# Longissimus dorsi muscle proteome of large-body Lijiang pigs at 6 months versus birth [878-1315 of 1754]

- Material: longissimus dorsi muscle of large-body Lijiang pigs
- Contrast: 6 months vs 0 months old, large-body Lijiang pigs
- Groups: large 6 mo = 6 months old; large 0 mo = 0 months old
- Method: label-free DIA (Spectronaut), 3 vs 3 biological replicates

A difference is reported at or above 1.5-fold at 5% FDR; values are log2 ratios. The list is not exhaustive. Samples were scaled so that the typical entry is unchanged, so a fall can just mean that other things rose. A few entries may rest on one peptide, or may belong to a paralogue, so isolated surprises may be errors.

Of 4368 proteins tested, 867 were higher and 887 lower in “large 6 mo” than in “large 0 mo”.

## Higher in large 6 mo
malectin (MLEC): +1.3; protein phosphatase 3 catalytic subunit alpha (PPP3CA): +1.3; ENSSSCP00000032339.1: +1.3; aldehyde dehydrogenase 1 family member A1 (ALDH1A1): +1.3; myopalladin (MYPN): +1.3; tumor protein, translationally-controlled 1 (TPT1): +1.3; aldo-keto reductase family 1 member B (AKR1B1): +1.3; mitogen-activated protein kinase kinase 4 (MAP2K4): +1.3; karyopherin subunit alpha 1 (KPNA1): +1.3; enoyl-CoA hydratase domain containing 2 (ECHDC2): +1.3; coiled-coil domain containing 25 (CCDC25): +1.3; proteasome 20S subunit beta 2 (PSMB2): +1.3; SUZ RNA binding domain containing 1 (ENSSSCP00000048297.2): +1.3; glycerol-3-phosphate dehydrogenase 1 like (GPD1L): +1.3; phosphoglucomutase 3 (PGM3): +1.3.
peptidylprolyl cis/trans isomerase, NIMA-interacting 4 (PIN4): +1.3; sarcalumenin (SRL): +1.3; four and a half LIM domains 3 (FHL3): +1.3; bridging integrator 1 (BIN1): +1.3; Myosin regulatory light chain 2, atrial isoform (MYL7): +1.3; FKBP prolyl isomerase 3 (FKBP3): +1.3; nudix hydrolase 18 (NUDT18): +1.3; endoplasmic reticulum aminopeptidase 1 (ERAP1): +1.2; dual specificity phosphatase 23 (DUSP23): +1.2; NAD(P)HX epimerase (NAXE): +1.2; transporter 2, ATP binding cassette subfamily B member (TAP2): +1.2; ankyrin repeat domain 28 (ANKRD28): +1.2; ENSSSCP00000080641.1: +1.2; gephyrin (GPHN): +1.2; glycogen phosphorylase L (PYGL): +1.2.
retinol dehydrogenase 14 (RDH14): +1.2; protein phosphatase 3 catalytic subunit beta (PPP3CB): +1.2; KIAA0513: +1.2; superoxide dismutase 3 (SOD3): +1.2; hematopoietic cell-specific Lyn substrate 1 (HCLS1): +1.2; Small ubiquitin-related modifier 1 (SUMO1): +1.2; microtubule associated monooxygenase, calponin and LIM domain containing 1 (MICAL1): +1.2; myotilin (MYOT): +1.2; Aspartate aminotransferase, cytoplasmic (GOT1): +1.2; kinesin family member 3A (KIF3A): +1.2; transmembrane protein 38A (TMEM38A): +1.2; kelch like family member 41 (KLHL41): +1.2; inositol polyphosphate phosphatase like 1 (INPPL1): +1.2; myosin heavy chain 7B (MYH7B): +1.2; RAB21, member RAS oncogene family (RAB21): +1.2.
charged multivesicular body protein 3 (CHMP3): +1.2; COP9 signalosome subunit 7A (COPS7A): +1.2; aspartyl aminopeptidase (DNPEP): +1.2; transmembrane and coiled-coil domain family 1 (TMCC1): +1.2; tumor protein p63 regulated 1 like (TPRG1L): +1.2; 5'-AMP-activated protein kinase catalytic subunit alpha-2 (PRKAA2): +1.2; cAMP-regulated phosphoprotein 19 (ARPP19): +1.2; heat shock protein family A (Hsp70) member 8 (HSPA8): +1.2; leiomodin 1 (LMOD1): +1.2; charged multivesicular body protein 2B (CHMP2B): +1.2; phosphatidylinositol transfer protein alpha (PITPNA): +1.2; ribosomal protein L3 like (RPL3L): +1.2; biotinidase (BTD): +1.2; plasminogen (ENSSSCP00000038571.2): +1.2; myosin heavy chain 6 (MYH6): +1.2.
density regulated re-initiation and release factor (DENR): +1.2; 5'-nucleotidase, cytosolic IIIA (NT5C3A): +1.2; Growth/differentiation factor 8 (MSTN): +1.2; G protein-coupled receptor class C group 5 member C (GPRC5C): +1.2; protein tyrosine phosphatase 4A2 (PTP4A2): +1.2; kelch like family member 40 (KLHL40): +1.2; histidine triad nucleotide binding protein 3 (HINT3): +1.2; proline and arginine rich end leucine rich repeat protein (PRELP): +1.2; WD repeat domain 77 (WDR77): +1.2; vitamin K epoxide reductase complex subunit 1 like 1 (VKORC1L1): +1.2; ENSSSCP00000005633.4: +1.2; FGGY carbohydrate kinase domain containing (FGGY): +1.2; carnosine N-methyltransferase 1 (CARNMT1): +1.2; tripartite motif containing 3 (TRIM3): +1.2; phospholysine phosphohistidine inorganic pyrophosphate phosphatase (LHPP): +1.2.
ENSSSCP00000041408.2: +1.2; GH3 domain containing (GHDC): +1.1; serpin family D member 1 (SERPIND1): +1.1; ENSSSCP00000019078.3: +1.1; vitronectin (VTN): +1.1; nudix hydrolase 14 (NUDT14): +1.1; Actin-related protein 10 (ACTR10): +1.1; zinc finger FYVE-type containing 19 (ZFYVE19): +1.1; small muscle protein X-linked (SMPX): +1.1; protein phosphatase 1 catalytic subunit gamma (PPP1CC): +1.1; carnitine O-acetyltransferase (CRAT): +1.1; actin related protein 2/3 complex inhibitor (ARPIN): +1.1; coagulation factor IX (F9): +1.1; ras homolog family member Q (RHOQ): +1.1; heat shock protein family B (small) member 6 (HSPB6): +1.1.
zinc finger CCCH-type containing, antiviral 1 (ZC3HAV1): +1.1; ATP binding cassette subfamily B member 6 (Langereis blood group) (ABCB6): +1.1; programmed cell death 5 (PDCD5): +1.1; coiled-coil domain containing 28A (CCDC28A): +1.1; ENSSSCP00000039905.1: +1.1; calcium/calmodulin dependent protein kinase II alpha (CAMK2A): +1.1; UEV and lactate/malate dehyrogenase domains (UEVLD): +1.1; B cell receptor associated protein 29 (BCAP29): +1.1; guided entry of tail-anchored proteins factor 3, ATPase (GET3): +1.1; sorbitol dehydrogenase (SORD): +1.1; mitochondrial antiviral signaling protein (ENSSSCP00000029237.3): +1.1; BCL2 like 13 (BCL2L13): +1.1; defective in cullin neddylation 1 domain containing 4 (DCUN1D4): +1.1; derlin 1 (DERL1): +1.1; cyclase associated actin cytoskeleton regulatory protein 2 (CAP2): +1.1.
RAN guanine nucleotide release factor (RANGRF): +1.1; LanC like 1 (LANCL1): +1.1; solute carrier family 41 member 3 (SLC41A3): +1.1; cullin 5 (CUL5): +1.1; DEAD-box helicase 47 (DDX47): +1.1; ENSSSCP00000005359.4: +1.1; protein inhibitor of activated STAT 2 (PIAS2): +1.1; farnesyl diphosphate synthase (FDPS): +1.1; SH2 domain containing 3C (SH2D3C): +1.1; ENSSSCP00000031752.2: +1.1; translocase of inner mitochondrial membrane 13 (TIMM13): +1.1; Sarcoplasmic/endoplasmic reticulum calcium ATPase 2 (ATP2A2): +1.1; receptor accessory protein 5 (REEP5): +1.1; hydroxyacylglutathione hydrolase (ENSSSCP00000008556.5): +1.1; SH3 domain containing kinase binding protein 1 (SH3KBP1): +1.1.
EEF1A lysine methyltransferase 1 (EEF1AKMT1): +1.1; Mothers against decapentaplegic homolog 4 (SMAD4): +1.1; ENSSSCP00000035120.3: +1.1; synaptopodin (SYNPO): +1.1; mitochondrial amidoxime reducing component 2 (MTARC2): +1.1; family with sequence similarity 114 member A2 (FAM114A2): +1.0; myeloid leukemia factor 1 (MLF1): +1.0; receptor accessory protein 1 (REEP1): +1.0; charged multivesicular body protein 7 (CHMP7): +1.0; PDZ and LIM domain 1 (PDLIM1): +1.0; glutamate-cysteine ligase modifier subunit (GCLM): +1.0; inhibitor of carbonic anhydrase (ENSSSCP00000021371.2): +1.0; aldehyde dehydrogenase 4 family member A1 (ALDH4A1): +1.0; proteasome 20S subunit alpha 2 (PSMA2): +1.0; NSF attachment protein gamma (NAPG): +1.0.
ring finger protein 123 (RNF123): +1.0; Heat shock 70 kDa protein 1B (HSPA1B): +1.0; ankyrin repeat and MYND domain containing 2 (ANKMY2): +1.0; proteasome 20S subunit alpha 7 (PSMA7): +1.0; ENSSSCP00000048712.1: +1.0; cytochrome b-245 chaperone 1 (CYBC1): +1.0; leukotriene A4 hydrolase (LTA4H): +1.0; eukaryotic translation initiation factor 4E family member 3 (EIF4E3): +1.0; filamin C (FLNC): +1.0; myosin VI (MYO6): +1.0; 4-trimethylaminobutyraldehyde dehydrogenase (ALDH9A1): +1.0; D-aminoacyl-tRNA deacylase 1 (DTD1): +1.0; ubiquitin protein ligase E3 component n-recognin 3 (UBR3): +1.0; titin-cap (TCAP): +1.0; 5'-nucleotidase domain containing 3 (NT5DC3): +1.0.
integrin subunit alpha 9 (ITGA9): +1.0; proteasome 20S subunit alpha 4 (PSMA4): +1.0; thioredoxin like 1 (TXNL1): +1.0; HBS1 like translational GTPase (HBS1L): +1.0; Malate dehydrogenase, cytoplasmic (MDH1): +1.0; protein phosphatase 2 regulatory subunit B'beta (PPP2R5B): +1.0; N-acylsphingosine amidohydrolase 1 (ASAH1): +1.0; karyopherin subunit alpha 4 (KPNA4): +1.0; microtubule associated protein RP/EB family member 2 (MAPRE2): +1.0; plasminogen activator, tissue type (PLAT): +1.0; cysteine rich transmembrane module containing 1 (CYSTM1): +1.0; trans-L-3-hydroxyproline dehydratase (L3HYPDH): +1.0; protein phosphatase 1 regulatory subunit 3D (PPP1R3D): +1.0; ENSSSCP00000063689.1: +1.0; zinc ribbon domain containing 2 (ZNRD2): +1.0.
VAMP associated protein A (VAPA): +1.0; vacuolar protein sorting 13 homolog A (VPS13A): +1.0; cell division cycle 37 like 1, HSP90 cochaperone (CDC37L1): +1.0; protein phosphatase methylesterase 1 (PPME1): +1.0; ATP5PO: +1.0; stress induced phosphoprotein 1 (STIP1): +1.0; proteasome 20S subunit beta 4 (PSMB4): +1.0; COP9 signalosome subunit 8 (COPS8): +1.0; ENSSSCP00000008354.3: +1.0; ER membrane protein complex subunit 2 (EMC2): +1.0; lysophospholipase 1 (LYPLA1): +1.0; branched chain amino acid transaminase 2 (BCAT2): +1.0; protein kinase AMP-activated non-catalytic subunit beta 2 (PRKAB2): +1.0; collagen type V alpha 3 chain (COL5A3): +1.0; short chain dehydrogenase/reductase family 39U member 1 (SDR39U1): +1.0.
consortin, connexin sorting protein (CNST): +1.0; actinin alpha 2 (ACTN2): +1.0; synaptosome associated protein 29 (SNAP29): +1.0; monoamine oxidase B (MAOB): +1.0; ATP binding cassette subfamily E member 1 (ABCE1): +1.0; S100 calcium binding protein A1 (S100A1): +1.0; peroxiredoxin 2 (PRDX2): +1.0; ubiquitin conjugating enzyme E2 R2 (UBE2R2): +1.0; actin gamma 2, smooth muscle (ACTG2): +1.0; aldo-keto reductase family 7 like (gene/pseudogene) (AKR7A2): +1.0; chromosome 10 open reading frame 71 (C10orf71): +1.0; regucalcin (RGN): +0.9; acyl-CoA dehydrogenase short chain (ACADS): +0.9; growth factor receptor bound protein 2 (GRB2): +0.9; acetyl-CoA carboxylase beta (ACACB): +0.9.
PITH domain containing 1 (PITHD1): +0.9; reticulophagy regulator 1 (RETREG1): +0.9; Rho guanine nucleotide exchange factor 10 like (ARHGEF10L): +0.9; NADH:ubiquinone oxidoreductase subunit A2 (NDUFA2): +0.9; RAB GTPase activating protein 1 (RABGAP1): +0.9; bone marrow stromal cell antigen 2 (ENSSSCP00000040617.1): +0.9; armadillo like helical domain containing 3 (ARMH3): +0.9; complement C9 (C9): +0.9; ENSSSCP00000051480.1: +0.9; ENSSSCP00000025087.2: +0.9; karyopherin subunit alpha 5 (KPNA5): +0.9; sirtuin 5 (SIRT5): +0.9; NPL4 homolog, ubiquitin recognition factor (NPLOC4): +0.9; alcohol dehydrogenase iron containing 1 (ADHFE1): +0.9; ubiquitin like modifier activating enzyme 3 (UBA3): +0.9.
ariadne RBR E3 ubiquitin protein ligase 2 (ARIH2): +0.9; sestrin 1 (SESN1): +0.9; zinc finger RNA binding protein (ZFR): +0.9; cullin 4A (CUL4A): +0.9; small integral membrane protein 11 (SMIM11): +0.9; Protein canopy homolog 3 (CNPY3): +0.9; oxidative stress responsive kinase 1 (ENSSSCP00000060490.1): +0.9; nexilin F-actin binding protein (NEXN): +0.9; zyg-11 related cell cycle regulator (ZER1): +0.9.

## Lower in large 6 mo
ENSSSCP00000019055.4: -1.1; HD domain containing 2 (HDDC2): -1.1; zinc finger TRAF-type containing 1 (ZFTRAF1): -1.1; ubiquitin specific peptidase 39 (USP39): -1.1; Membrane-associated progesterone receptor component 1 (PGRMC1): -1.1; coiled-coil-helix-coiled-coil-helix domain containing 6 (CHCHD6): -1.0; mitochondrial ribosomal protein S35 (ENSSSCP00000000577.3): -1.0; regulation of nuclear pre-mRNA domain containing 1B (RPRD1B): -1.0; SH3 domain binding glutamate rich protein like (ENSSSCP00000013250.3): -1.0; Cytochrome c oxidase subunit 7C, mitochondrial (COX7C): -1.0; peptidase M20 domain containing 2 (PM20D2): -1.0; internexin neuronal intermediate filament protein alpha (INA): -1.0; actin related protein 2/3 complex subunit 5 (ARPC5): -1.0; chromobox 5 (CBX5): -1.0; transforming growth factor beta induced (TGFBI): -1.0; histone deacetylase 2 (HDAC2): -1.0.
heme oxygenase 2 (HMOX2): -1.0; heteroous nuclear ribonucleoprotein L like (HNRNPLL): -1.0; transforming growth factor beta regulator 4 (TBRG4): -1.0; Tu translation elongation factor, mitochondrial (TUFM): -1.0; actinin alpha 4 (ACTN4): -1.0; mitochondrial ribosomal protein S6 (MRPS6): -1.0; ral transcription factor IIi (GTF2I): -1.0; platelet activating factor acetylhydrolase 1b catalytic subunit 2 (PAFAH1B2): -1.0; heterogeneous nuclear ribonucleoprotein C (HNRNPC): -1.0; nudix hydrolase 21 (NUDT21): -1.0; ENSSSCP00000038759.3: -1.0; interferon regulatory factor 2 binding protein 2 (IRF2BP2): -1.0; LSM8 homolog, U6 small nuclear RNA associated (LSM8): -1.0; tensin 1 (TNS1): -1.0; CDK5 regulatory subunit associated protein 3 (CDK5RAP3): -1.0; treacle ribosome biosis factor 1 (TCOF1): -1.0.
programmed cell death 4 (PDCD4): -1.0; KRAS proto-onco, GTPase (KRAS): -1.0; growth factor, augmenter of liver reration (GFER): -1.0; exosome component 4 (EXOSC4): -1.0; alpha hemoglobin stabilizing protein (AHSP): -1.0; m7GpppX diphosphatase (DCPS): -1.0; LIM and SH3 protein 1 (LASP1): -1.0; ENSSSCP00000009955.4: -1.0; SNW domain containing 1 (SNW1): -1.0; tyrosine 3-monooxygenase/tryptophan 5-monooxygenase activation protein beta (YWHAB): -1.0; mitogen-activated protein kinase 1 interacting protein 1 like (MAPK1IP1L): -1.0; splicing factor 1 (SF1): -1.0; Fas associated factor family member 2 (FAF2): -1.0; glypican 1 (GPC1): -1.0; BCAS2 pre-mRNA processing factor (BCAS2): -1.0; Tax1 binding protein 3 (TAX1BP3): -1.0.
adaptor related protein complex 2 subunit sigma 1 (AP2S1): -1.0; catenin delta 1 (CTNND1): -1.0; transmembrane 9 superfamily member 4 (TM9SF4): -1.0; G protein subunit beta 1 (GNB1): -1.0; vacuolar protein sorting 4 homolog B (VPS4B): -1.0; proline rich coiled-coil 1 (PRRC1): -1.0; catechol-O-methyltransferase (COMT): -1.0; membrane metalloendopeptidase (MME): -1.0; ribonucleoprotein, PTB binding 1 (RAVER1): -1.0; cytochrome c oxidase subunit 6A1 (COX6A1): -1.0; RNA binding motif protein 12 (RBM12): -1.0; caveolae associated protein 2 (CAVIN2): -1.0; cordon-bleu WH2 repeat protein like 1 (COBLL1): -1.0; cleavage stimulation factor subunit 2 (CSTF2): -1.0; transforming growth factor beta 1 induced transcript 1 (TGFB1I1): -1.0; SEC61 translocon subunit gamma (SEC61G): -1.0.
ataxin 7 like 3B (ATXN7L3B): -1.0; serine and arginine repetitive matrix 1 (SRRM1): -1.0; transcription elongation factor A3 (TCEA3): -1.0; H3 clustered histone 7 (ENSSSCP00000057078.3): -1.0; acyl-CoA thioesterase 9 (ACOT9): -1.0; TBL1X/Y related 1 (TBL1XR1): -1.0; Vimentin (VIM): -1.0; golgi associated PDZ and coiled-coil motif containing (GOPC): -1.0; glyoxylate reductase 1 homolog (GLYR1): -1.0; ENSSSCP00000078740.1: -1.0; alkB homolog 5, RNA demethylase (ALKBH5): -1.0; mitochondrial fission factor (MFF): -1.0; distal membrane arm assembly component 2 like (DMAC2L): -1.0; myristoylated alanine rich protein kinase C substrate (MARCKS): -1.0; DnaJ heat shock protein family (Hsp40) member C17 (DNAJC17): -1.0; caspase 7 (CASP7): -1.0.
small nuclear ribonucleoprotein U5 subunit 200 (SNRNP200): -1.0; WASH complex subunit 4 (WASHC4): -1.0; mitochondrial ribosomal protein L39 (MRPL39): -1.0; ENSSSCP00000056360.2: -1.0; ARVCF delta catenin family member (ARVCF): -1.0; C-terminal binding protein 2 (CTBP2): -1.0; integrin linked kinase (ILK): -1.0; angiotensinogen (AGT): -1.0; splicing factor 3b subunit 2 (SF3B2): -1.0; fatty acid binding protein 5 (ENSSSCP00000006564.3): -1.0; FERM domain containing kindlin 2 (FERMT2): -1.0; CD2 associated protein (CD2AP): -1.0; crystallin lambda 1 (CRYL1): -1.0; DR1 associated protein 1 (DRAP1): -1.0; N-acetylglucosamine kinase (NAGK): -1.0; neuropilin 1 (NRP1): -1.0.
glutaredoxin 5 (GLRX5): -0.9; actin gamma 1 (ACTG1): -0.9; matrin 3 (MATR3): -0.9; KN motif and ankyrin repeat domains 2 (KANK2): -0.9; von Willebrand factor A domain containing 8 (VWA8): -0.9; fibulin 1 (FBLN1): -0.9; mitochondrial pyruvate carrier 2 (MPC2): -0.9; pentatricopeptide repeat domain 3 (PTCD3): -0.9; splicing factor 3a subunit 2 (SF3A2): -0.9; RAB8B, member RAS onco family (RAB8B): -0.9; ENSSSCP00000033048.1: -0.9; retinol binding protein 1 (RBP1): -0.9; Protein S100-A11 (S100A11): -0.9; myosin heavy chain 3 (MYH3): -0.9; H2A clustered histone 21 (H2AC21): -0.9; electron transfer flavoprotein dehydrogenase (ETFDH): -0.9.
SWI/SNF related, matrix associated, actin dependent regulator of chromatin subfamily c member 2 (SMARCC2): -0.9; acidic nuclear phosphoprotein 32 family member E (ANP32E): -0.9; SEC61 translocon subunit alpha 1 (SEC61A1): -0.9; programmed cell death 6 (PDCD6): -0.9; mitochondrial ribosomal protein L18 (MRPL18): -0.9; G protein subunit alpha 11 (GNA11): -0.9; multimerin 2 (MMRN2): -0.9; 5'-nucleotidase ecto (NT5E): -0.9; G protein subunit beta 2 (GNB2): -0.9; chromosome X C4orf3 homolog (C4orf3): -0.9; translocase of inner mitochondrial membrane domain containing 1 (TIMMDC1): -0.9; transmembrane 9 superfamily member 3 (TM9SF3): -0.9; ataxin 10 (ATXN10): -0.9; parvin alpha (PARVA): -0.9; perilipin 3 (PLIN3): -0.9; clathrin light chain A (CLTA): -0.9.
cell cycle and apoptosis regulator 2 (CCAR2): -0.9; sarcospan (SSPN): -0.9; dyskerin pseudouridine synthase 1 (DKC1): -0.9; SEC11 homolog A, signal peptidase complex subunit (SEC11A): -0.9; poly(U) binding splicing factor 60 (PUF60): -0.9; RAB35, member RAS onco family (RAB35): -0.9; COPI coat complex subunit zeta 2 (COPZ2): -0.9; SNU13;pep: -0.9; capping actin protein, gelsolin like (CAPG): -0.9; elastin microfibril interfacer 1 (EMILIN1): -0.9; ENSSSCP00000080390.1: -0.9; Mothers against decapentaplegic homolog 3 (SMAD3): -0.9; G elongation factor mitochondrial 1 (GFM1): -0.9; pre-mRNA processing factor 6 (PRPF6): -0.9; ADP-ribosylation factor-like protein 3 (ARL3): -0.9; elongation factor Tu GTP binding domain containing 2 (EFTUD2): -0.9.
catenin beta 1 (CTNNB1): -0.9; SEC31 homolog A, COPII coat complex component (SEC31A): -0.9; methylenetetrahydrofolate dehydrogenase, cyclohydrolase and formyltetrahydrofolate synthetase 1 (MTHFD1): -0.9; ENSSSCP00000050393.2: -0.9; cysteine rich protein 2 (CRIP2): -0.9; mitotic arrest deficient 1 like 1 (MAD1L1): -0.9; ribonuclease A family member 4 (RNASE4): -0.9; utrophin (UTRN): -0.9; U2 small nuclear RNA auxiliary factor 1 (U2AF1): -0.9; actin related protein 2 (ACTR2): -0.9; EKC/KEOPS complex subunit GON7 (GON7): -0.9; peptidylprolyl isomerase like 3 (PPIL3): -0.9; BAF nuclear assembly factor 1 (ENSSSCP00000023940.1): -0.9; phosphatidylinositol-3,4,5-trisphosphate dependent Rac exchange factor 2 (PREX2): -0.9; CD93 molecule (CD93): -0.9; apolipoprotein D (APOD): -0.9.
RuvB like AAA ATPase 1 (RUVBL1): -0.9; myosin heavy chain 14 (MYH14): -0.9; nucleoporin 93 (NUP93): -0.9; ENSSSCP00000058333.1: -0.9; Sad1 and UNC84 domain containing 2 (SUN2): -0.9; heteroous nuclear ribonucleoprotein D like (HNRNPDL): -0.9; zyxin (ZYX): -0.9; Rho GTPase activating protein 1 (ARHGAP1): -0.9; chromosome 9 C1orf21 homolog (ENSSSCP00000016501.2): -0.9; drebrin like (DBNL): -0.9; SLC9A3 regulator 2 (SLC9A3R2): -0.9; FERM, ARH/RhoGEF and pleckstrin domain protein 1 (FARP1): -0.9; inorganic pyrophosphatase 2 (PPA2): -0.9; matrix remodeling associated 7 (ENSSSCP00000076484.1): -0.9; heteroous nuclear ribonucleoprotein D (HNRNPD): -0.9; blood vessel epicardial substance (BVES): -0.8.
ENSSSCP00000044712.2: -0.8; synthesis of cytochrome C oxidase 1 (SCO1): -0.8; proliferation and apoptosis adaptor protein 15 (PEA15): -0.8; Thymosin beta-10 (TMSB10): -0.8; RAN binding protein 3 (RANBP3): -0.8; Mtr4 exosome RNA helicase (MTREX): -0.8; U2 small nuclear RNA auxiliary factor 2 (U2AF2): -0.8; exocyst complex component 4 (ENSSSCP00000066058.1): -0.8; SAP30 binding protein (SAP30BP): -0.8; SH3 domain containing GRB2 like 1, endophilin A2 (SH3GL1): -0.8; mitochondrial ribosomal protein L24 (MRPL24): -0.8; clustered mitochondria homolog (CLUH): -0.8; protein kinase C and casein kinase substrate in neurons 2 (PACSIN2): -0.8; protein phosphatase 1 regulatory subunit 8 (PPP1R8): -0.8; mitofusin 1 (MFN1): -0.8; thioredoxin related transmembrane protein 1 (TMX1): -0.8.
Fc gamma receptor and transporter (FCGRT): -0.8; N-glycanase 1 (NGLY1): -0.8; plastin 3 (PLS3): -0.8; G protein subunit beta 4 (GNB4): -0.8; trafficking protein particle complex subunit 4 (TRAPPC4): -0.8; ENSSSCP00000073828.2: -0.8; SERPINA1: -0.8; scavenger receptor class B member 2 (SCARB2): -0.8; actin binding LIM protein 1 (ABLIM1): -0.8; leucine rich repeat containing 47 (LRRC47): -0.8; WD repeat domain, phosphoinositide interacting 2 (WIPI2): -0.8; microtubule associated protein 1 light chain 3 alpha (MAP1LC3A): -0.8; LSM3 homolog, U6 small nuclear RNA and mRNA degradation associated (LSM3): -0.8; signal peptidase complex subunit 1 (ENSSSCP00000012199.2): -0.8; WD repeat domain 12 (WDR12): -0.8; mitochondrial ribosomal protein L15 (MRPL15): -0.8.
GLUD1: -0.8; striatin (STRN): -0.8; GA binding protein transcription factor subunit alpha (GABPA): -0.8; leucine rich repeat containing 59 (LRRC59): -0.8; transmembrane protein 43 (TMEM43): -0.8; LSM2 homolog, U6 small nuclear RNA and mRNA degradation associated (LSM2): -0.8; DnaJ heat shock protein family (Hsp40) member A4 (DNAJA4): -0.8; elaC ribonuclease Z 2 (ELAC2): -0.8; AHNAK nucleoprotein (ENSSSCP00000039377.2): -0.8; RAP1B, member of RAS oncogene family (RAP1B): -0.8; 2,4-dienoyl-CoA reductase 1 (DECR1): -0.8.